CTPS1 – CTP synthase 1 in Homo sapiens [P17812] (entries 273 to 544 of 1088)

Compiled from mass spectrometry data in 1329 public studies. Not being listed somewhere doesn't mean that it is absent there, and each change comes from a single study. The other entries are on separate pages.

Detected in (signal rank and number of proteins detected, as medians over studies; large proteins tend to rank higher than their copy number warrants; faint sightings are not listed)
• OCI-AML3 cells [#720 of 4300 (3 studies, 660 to 930)]
• OCI-Ly1 cells [#980 of 7900 (1 study)]
• bronchial epithelial cells (Homo sapiens with Severe acute respiratory syndrome-related coronavirus) [#820 of 5400 (1 study)]
• RPE1 cells [#610 of 3000 (5 studies, 560 to 950)]
• aortic smooth muscle cells [#800 of 5300 (1 study)]
• A-498 cells [#820 of 5300 (2 studies, 610 to 1000)]
• RPMI-8226 cells [#780 of 4900 (3 studies, 340 to 990)]
• neural progenitor cells [#900 of 6500 (4 studies, 630 to 1100)]
• U-87 MG cells [#800 of 5200 (4 studies, 470 to 1200)]
• HSB-2 cells [#640 of 3300 (1 study)]
• Caki-1 cells [#520 of 2200 (3 studies, 320 to 530)]
• organotypic epidermis [#920 of 6700 (1 study)]
• LNCaP-abl cells [#480 of 1900 (1 study)]
• brain microvascular endothelial cells [#780 of 4900 (5 studies, 690 to 1000)]
• HFFF-TERT fibroblasts (Homo sapiens with Human betaherpesvirus 5) [#940 of 7000 (2 studies, 780 to 1100)]
• A1847 cells [#750 of 4400 (1 study)]
• K562 cells [#870 of 5900 (24 studies, middle half 700 to 1100)]
• cerebral organoids [#840 of 5400 (9 studies, middle half 760 to 1400)]
• KCNR cells [#1100 of 8700 (1 study)]
• NIH:OVCAR-3 cells [#810 of 4900 (1 study)]
• HFFF-TERT fibroblasts (Homo sapiens with human cytomegalovirus) [#880 of 5800 (1 study)]
• NCI-H2030 cells [#870 of 5600 (2 studies, 560 to 1200)]
• BT12 cells [#560 of 2400 (1 study)]
• UPMM3 cells [#660 of 3200 (1 study)]
• CHME3 cells [#720 of 3800 (1 study)]
• WM-266-4 cells [#580 of 2500 (1 study)]
• QBI-293 cells [#980 of 7000 (1 study)]
• RERF-LC-KJ cells [#670 of 3300 (1 study)]
• stem cell-derived cerebral organoids [#880 of 5600 (1 study)]
• LN-18 cells [#560 of 2300 (1 study)]
• SK-N-SH cells (Homo sapiens with West Nile virus) [#670 of 3200 (1 study)]
• trophoblast stem cells [#850 of 5200 (2 studies, 740 to 960)]
• JeKo-1 cells [#880 of 5500 (1 study)]
• MV4-11 cells [#950 of 6300 (6 studies, 710 to 1400)]
• Merkel cell carcinoma xenograft tumor (Homo sapiens with Mus musculus) [#1200 of 11000 (1 study)]
• glioblastoma cells [#950 of 6400 (5 studies, 480 to 2800)]
• MAST109 cells [#1100 of 8700 (1 study)]
• 786-O cells [#360 of 920 (2 studies, 77 to 650)]
• endometrial stromal cells [#430 of 1300 (1 study)]
• gingival fibroblasts (Homo sapiens with Human alphaherpesvirus 1) [#860 of 5200 (1 study)]
• Huh7 cells (Homo sapiens with SARS coronavirus) [#970 of 6500 (1 study)]
• ML-2 cells [#920 of 5800 (1 study)]
• RPTEC/TERT1 cells [#700 of 3300 (2 studies, 590 to 810)]
• prostate tumor orthograft (Homo sapiens with Mus musculus) [#660 of 3000 (1 study)]
• osteoblasts [#1000 of 7100 (1 study)]
• trophectoderm stem cells [#670 of 3000 (1 study)]
• A549-hACE2 cells [#1000 of 6700 (1 study)]
• TEX cells [#1000 of 6800 (1 study)]
• HMC3 cells [#1100 of 8100 (2 studies, 640 to 1600)]
• trophectoderm-like cells [#1100 of 8600 (1 study)]
• JSQ-3 cells [#700 of 3300 (1 study)]
• HT-29 cells [#1000 of 7100 (6 studies, 620 to 2000)]
• patient-derived glioblastoma cells [#790 of 4100 (1 study)]
• myoblasts [#640 of 2700 (2 studies, 360 to 930)]
• gastric cancer cell lines [#1100 of 7500 (1 study)]
• CD4+ T cells [#1100 of 7700 (3 studies, 1000 to 2600)]
• iPSC-derived cortical neurons [#920 of 5500 (2 studies, 900 to 940)]
• Huh7 cells [#1000 of 6900 (13 studies, middle half 800 to 1400)]
• Caki-2 cells [#720 of 3300 (1 study)]
• A375R cells [#940 of 5600 (1 study)]
• CD8+ CAR-T cells [#1000 of 6400 (1 study)]
• SCC61 cells [#720 of 3300 (1 study)]
• NB1 cells [#1200 of 8300 (2 studies, 1100 to 1200)]
• Mast97 cells [#1200 of 8700 (1 study)]
• iPSC-derived cardiomyocyte differentiation culture [#830 of 4400 (1 study)]
• CHLA-266 cells [#660 of 2700 (1 study)]
• hCMEC/D3 cells [#940 of 5500 (2 studies, 710 to 1200)]
• SK-HEP-1 cells [#770 of 3600 (1 study)]
• Caco-2 cells (Homo sapiens with Severe acute respiratory syndrome coronavirus 2) [#910 of 5100 (4 studies, 630 to 1400)]
• dermal lymphatic endothelial cells [#870 of 4600 (1 study)]
• NB4 cells [#900 of 4900 (2 studies, 780 to 1000)]
• C-28/I2 cells [#790 of 3800 (1 study)]
• dermal microvascular endothelial cells [#1100 of 6700 (2 studies, 560 to 1500)]
• iPSC-derived podocytes [#750 of 3400 (1 study)]
• diffuse intrinsic pontine glioma cells [#660 of 2600 (1 study)]
• MDA-MB-231 cells [#850 of 4300 (38 studies, middle half 660 to 1100)]
• brain endothelial cells [#1200 of 8500 (1 study)]
• UPMM2 cells [#710 of 3000 (1 study)]
• HUVEC [#1000 of 6300 (6 studies, 500 to 2100)]
• Hs 578T cells [#980 of 5600 (2 studies, 600 to 1400)]
• iPSC-derived midbrain progenitor cells [#1100 of 6700 (1 study)]
• aortic endothelial cells [#1000 of 6100 (2 studies, 740 to 1300)]
• MIA PaCa-2 cells [#930 of 5100 (13 studies, middle half 710 to 1000)]
• coronary artery smooth muscle cells [#790 of 3600 (2 studies, 450 to 1100)]
• MRC-5 cells [#780 of 3500 (3 studies, 760 to 880)]
• low-grade serous ovarian carcinoma cell lines [#970 of 5500 (1 study)]
• HPAC cells [#640 of 2400 (3 studies, 490 to 1100)]
• meibomian gland carcinoma cells [#800 of 3800 (1 study)]
• MKN cells [#620 of 2200 (1 study)]
• endothelial colony forming cells [#1200 of 8300 (1 study)]
• HaCaT cells [#830 of 3900 (7 studies, 670 to 1500)]
• podocytes [#680 of 2700 (2 studies, 660 to 710)]
• pancreatic cancer cells [#1100 of 6300 (3 studies, 940 to 2200)]
• activated CD4+ T cells [#790 of 3400 (1 study)]
• CD4+ CAR-T cells [#960 of 5100 (1 study)]
• Burkitt lymphoma tumor [#940 of 4900 (1 study)]
• SK-BR-3 cells [#1000 of 5600 (3 studies, 880 to 1800)]
• EA.hy926 cells [#1200 of 7900 (2 studies, 860 to 1500)]
• mesenchymal stem cells [#940 of 4800 (4 studies, 240 to 2700)]
• MEL202 R625G-DEG cells [#1200 of 7900 (1 study)]
• HFF-1 cells (Homo sapiens with Human betaherpesvirus 5) [#970 of 5100 (1 study)]
• K029A cells [#1100 of 6600 (1 study)]
• HFF-1 cells (Homo sapiens with Monkeypox virus) [#750 of 3000 (1 study)]
• IGROV1 cells [#980 of 5200 (1 study)]
• SK-N-SH cells [#790 of 3300 (1 study)]
• BEAS-2B cells [#990 of 5200 (2 studies, 400 to 1600)]
• SW1990 cells [#1100 of 7000 (1 study)]
• cortical organoids [#960 of 4900 (4 studies, 710 to 1100)]
• SW1463 cells [#1300 of 8600 (1 study)]
• UMRC-2 cells [#680 of 2400 (1 study)]
• lung endothelial cells [#1300 of 8500 (1 study)]
• Huh1 cells [#1100 of 5900 (2 studies, 1000 to 1100)]
• skin fibroblasts [#930 of 4400 (7 studies, 520 to 1600)]
• BeWo b30 cells [#890 of 4000 (1 study)]
• giant cell tumor of bone cells [#1200 of 7000 (1 study)]
• IMR-90 cells [#1200 of 7500 (1 study)]
• bone marrow mesenchymal progenitor cells [#830 of 3500 (1 study)]
• PNT1A cells [#1000 of 5300 (1 study)]
• intestinal epithelial cell monolayers [#1000 of 5500 (1 study)]
• reticulocytes [#480 of 1200 (1 study)]
• fibroblasts [#1100 of 5700 (6 studies, 580 to 1400)]
• neuroepithelial stem cells [#810 of 3200 (1 study)]
• GSC456 glioblastoma stem cells [#1200 of 7000 (1 study)]
• OVCAR-3 cells [#1200 of 7300 (3 studies, 1100 to 3300)]
• OV81.2 cells [#1200 of 7200 (1 study)]
• SW48 cells [#830 of 3400 (1 study)]
• OKF6/TERT1 cells [#920 of 4100 (1 study)]
• foreskin fibroblasts [#780 of 3000 (3 studies, 740 to 1100)]
• H460 cells [#1000 of 4800 (2 studies, 780 to 1200)]
• pancreatic ductal adenocarcinoma cells [#560 of 1400 (1 study)]
• imBMEP-A cells [#870 of 3500 (1 study)]
• T cells [#900 of 3700 (7 studies, 400 to 1300)]
• HD-MB03 cells [#970 of 4300 (2 studies, 660 to 1300)]
• KM12L4a cells [#1100 of 5600 (1 study)]
• MCF-7 cells [#960 of 4200 (35 studies, middle half 840 to 1100)]
• kidney endothelial cells [#1400 of 8500 (1 study)]
• CD34+ hematopoietic stem/progenitor cells [#1200 of 7000 (1 study)]
• DKFZ-BT66 cells [#1100 of 5700 (1 study)]
• naive pluripotent stem cells [#980 of 4300 (1 study)]
• liver endothelial cells [#1400 of 8400 (1 study)]
• CFPAC-1 cells [#700 of 2200 (2 studies, 590 to 820)]
• EGI-1 cells [#1100 of 5800 (1 study)]
• DKFZ-BT40 cells [#1100 of 5600 (1 study)]
• astrocytes [#950 of 4000 (3 studies, 450 to 2500)]
• 2102Ep cells [#850 of 3200 (1 study)]
• umbilical artery [#340 of 500 (1 study)]
• HMEC-1 cells [#880 of 3300 (1 study)]
• iPS cells [#880 of 3400 (5 studies, 640 to 1000)]
• urothelial cells (Homo sapiens with BK polyomavirus) [#1300 of 7500 (1 study)]
• ChiPS4 cells [#940 of 3900 (1 study)]
• SQ20B cells [#860 of 3200 (1 study)]
• NCI-H1975 cells [#1100 of 5500 (2 studies, 1100 to 1200)]
• enteroids [#1200 of 6300 (1 study)]
• NUGC cells [#730 of 2200 (1 study)]
• Huh7 cells (Homo sapiens with Zika virus) [#650 of 1800 (1 study)]
• skin organoid epidermis [#1300 of 7100 (1 study)]
• LNCaP AI cells [#1300 of 6700 (1 study)]
• D283 Med cells [#1500 of 9600 (1 study)]
• iPSC-derived astrocytes (Homo sapiens with JC polyomavirus) [#1400 of 7600 (1 study)]
• limbal epithelial stem cells [#1000 of 4100 (1 study)]
• Ishikawa cells [#1100 of 5400 (2 studies, 790 to 1500)]
• pancreatic duct-like organoids [#1100 of 5200 (2 studies, 730 to 1500)]
• LNCaP cells [#1100 of 5000 (8 studies, middle half 1000 to 1300)]
• JJN-3 cells [#1400 of 8400 (1 study)]
• A431 cells [#1200 of 6200 (4 studies, 770 to 1800)]
• MEG-01 cells [#1300 of 7300 (2 studies, 830 to 1900)]
• KM12C cells [#1300 of 6800 (1 study)]
• double-positive cells [#1200 of 5800 (1 study)]
• BE(2)-C cells [#1200 of 5400 (2 studies, 900 to 1500)]
• MDA-MB-436 cells [#650 of 1600 (1 study)]
• head and neck squamous cell carcinoma tumor [#1500 of 9200 (1 study)]
• NCI-H838 cells [#900 of 3100 (1 study)]
• bone marrow stromal cells [#860 of 2800 (2 studies, 730 to 990)]
• HepG2 cells [#1200 of 5800 (21 studies, middle half 1100 to 1400)]
• umbilical vein endothelial cells [#1000 of 4100 (6 studies, 750 to 1900)]
• cardiac endothelial cells [#1500 of 8400 (1 study)]
• colorectal cancer organoids [#1300 of 6200 (3 studies, 860 to 1400)]
• VCaP cells [#1300 of 6300 (2 studies, 970 to 1600)]
• brainstem organoids [#900 of 3000 (1 study)]
• MDA-MB-415 cells [#1000 of 4000 (1 study)]
• alveolar type 2 epithelial cells [#840 of 2600 (1 study)]
• HFF-1 cells [#1100 of 4700 (4 studies, 800 to 1300)]
• iPSC-derived retinal pigment epithelium [#1400 of 7600 (1 study)]
• HFE cells [#680 of 1700 (1 study)]
• Capan-2 cells [#820 of 2400 (3 studies, 790 to 1000)]
• telencephalic organoids [#1300 of 5900 (1 study)]
• induced regulatory T cells [#990 of 3500 (1 study)]
• iPSC-derived cardiomyocytes [#1300 of 6000 (7 studies, 630 to 2300)]
• UPMD2 cells [#950 of 3200 (1 study)]
• liver sinusoidal endothelial cells [#1400 of 6800 (1 study)]
• Huh7 cells (Homo sapiens with MERS coronavirus) [#1400 of 6900 (1 study)]
• bone marrow mesenchymal stem cells [#1100 of 4000 (3 studies, 970 to 1100)]
• SF188 cells [#890 of 2800 (1 study)]
• leukemic stem/progenitor cells [#1500 of 7800 (1 study)]
• Calu-3 cells [#1500 of 7400 (2 studies, 1100 to 1900)]
• urothelial cells [#1500 of 7500 (1 study)]
• coronary artery endothelial cells [#1100 of 3900 (4 studies, 720 to 1400)]
• SK-OV-3 cells [#1100 of 4400 (4 studies, 1000 to 1300)]
• hepatic stellate cells [#1400 of 6400 (1 study)]
• blood outgrowth endothelial cells [#1600 of 8300 (1 study)]
• HPAF-II cells [#900 of 2700 (3 studies, 670 to 970)]
• urothelial tumor cells [#1100 of 3700 (1 study)]
• low-density neutrophils [#1000 of 3200 (1 study)]
• blood platelets [#990 of 3200 (3 studies, 630 to 1200)]
• KM12SM cells [#1400 of 6700 (1 study)]
• RCC4 cells [#1400 of 6300 (1 study)]
• CD8+ T cells [#880 of 2500 (2 studies, 410 to 1300)]
• AGS cells [#1300 of 5300 (3 studies, 980 to 1300)]
• HepAD38 cells [#1200 of 4400 (1 study)]
• MDA-MB-231-LM2 cells [#1300 of 5600 (1 study)]
• Huh7 cells (Homo sapiens with Poliovirus) [#750 of 1800 (1 study)]
• pericytes [#1400 of 6500 (1 study)]
• keratinocytes [#1100 of 4100 (6 studies, 410 to 2000)]
• dermal fibroblasts [#1400 of 5700 (8 studies, middle half 990 to 1800)]
• urothelial tumoroids [#1100 of 3800 (1 study)]
• testis [#1400 of 5700 (1 study)]
• Caco-2 cells [#1300 of 4900 (6 studies, 640 to 1900)]
• HLE-B3 cells [#1200 of 4600 (1 study)]
• jejunal enteroids [#1500 of 6700 (1 study)]
• KM12 cells [#1400 of 5500 (2 studies, 1100 to 1600)]
• neurons [#1400 of 5800 (1 study)]
• mobilized peripheral blood CD34+ cells [#1700 of 8300 (1 study)]
• endometrial organoids [#600 of 1100 (1 study)]
• midbrain organoids [#1200 of 4400 (2 studies, 850 to 1600)]
• KGN cells [#1200 of 4100 (3 studies, 830 to 1700)]
• TIG-3 cells [#1500 of 6700 (1 study)]
• prefrontal cortex [#1700 of 8500 (1 study)]
• BT40 cells [#1300 of 4600 (1 study)]
• melanoma [#1600 of 7300 (3 studies, 600 to 3000)]
• SNU-475 cells [#600 of 1000 (1 study)]
• NBL-S cells [#1200 of 3900 (1 study)]
• pericytes (Homo sapiens with Human immunodeficiency virus 1 with Severe acute respiratory syndrome coronavirus 2) [#1500 of 6500 (1 study)]
• lung adenocarcinoma cells [#1600 of 7100 (2 studies, 640 to 2500)]
• red blood cells [#580 of 930 (1 study)]
• hematopoietic stem cells [#1100 of 3500 (1 study)]
• MCF10A cells [#1300 of 4500 (10 studies, middle half 980 to 1400)]
• H292 cells [#780 of 1700 (1 study)]
• bronchial epithelial cells [#1300 of 4600 (2 studies, 770 to 1800)]
• platelets [#1100 of 3500 (5 studies, 640 to 1500)]
• mammary epithelial and breast cancer cell lines [#1300 of 4300 (1 study)]
• epidermis of skin equivalent [#1200 of 3700 (1 study)]
• HCC1937 cells [#1200 of 4100 (1 study)]
• adipose-derived stem cells [#1100 of 3100 (1 study)]
• iPSC-derived midbrain dopaminergic neurons [#1600 of 6800 (2 studies, 1400 to 1800)]
• bone marrow reticulocytes [#820 of 1700 (1 study)]
• NCI-H292 cells [#880 of 2000 (1 study)]
• AsPC-1 cells [#1400 of 5300 (2 studies, 1100 to 1800)]
• EBC-1 cells [#1700 of 7100 (1 study)]
• bone marrow leukemic blasts [#920 of 2200 (1 study)]
• NCI-H929 cells [#1800 of 8500 (1 study)]
• cardiac microtissue [#1100 of 3300 (1 study)]
• medulloblastoma [#1700 of 7700 (2 studies, 1100 to 2400)]
• bone marrow stromal stem cells [#1200 of 3700 (1 study)]
• breast cell lines [#960 of 2300 (1 study)]
• BT-20 cells [#1500 of 6000 (2 studies, 1300 to 1700)]
• pericytes (Homo sapiens with Severe acute respiratory syndrome coronavirus 2) [#1600 of 6500 (1 study)]
• RT-112 cells [#1000 of 2600 (2 studies, 920 to 1100)]
• femoral artery [#1200 of 3600 (1 study)]
• tear fluid and conjunctival cells [#660 of 1100 (1 study)]
• luminal progenitor cells [#1500 of 5800 (1 study)]
• Hs68 cells [#690 of 1200 (1 study)]
• CD34+ bone marrow cells [#1300 of 4100 (1 study)]
• HSMM-C3 cells [#1300 of 4100 (1 study)]
• pleura [#1500 of 5500 (1 study)]
• embryo [#710 of 1200 (1 study)]
• PL45 cells [#1000 of 2500 (1 study)]
• 92-1 cells [#1100 of 2900 (1 study)]
• peripheral blood leukemia cells [#1600 of 5600 (3 studies, 1500 to 1800)]
• induced hepatocytes [#1600 of 5900 (1 study)]
• brain organoids (Homo sapiens with Oropouche virus) [#1500 of 5200 (1 study)]
• AMO-1 cells [#1300 of 3900 (2 studies, 1200 to 1400)]
• infrarenal aorta [#1000 of 2300 (1 study)]